**LOC103653580 Peptidyl-prolyl cis-trans isomerase, Zea mays**

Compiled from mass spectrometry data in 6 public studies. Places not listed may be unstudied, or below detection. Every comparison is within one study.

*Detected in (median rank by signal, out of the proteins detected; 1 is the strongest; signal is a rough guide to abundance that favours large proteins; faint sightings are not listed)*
- leaf (Zea mays with Bipolaris maydis)	#29 of 680 (1 study)
- root	#220 of 1700 (4 studies, 54 to 600)
- leaf	#240 of 1500 (3 studies, 160 to 700)

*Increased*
- leaves of popcorn maize seedlings of the osmotic-sensitive inbred line 1877-3 | PEG osmotic stress vs control in sensitive line | 1.7-fold (n=3)

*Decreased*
- leaves of popcorn (Zea mays) inbred plants at V4 stage inoculated with Bipolaris maydis | SLB-resistant line L66 vs susceptible line L51, 4 days after B. maydis inoculation | 8.6-fold (n=3)
- roots of popcorn inbred line P2 (high nitrogen use efficiency) at V6 stage | low nitrogen (10% N) vs high nitrogen (100% N) | 1.9-fold (n=3)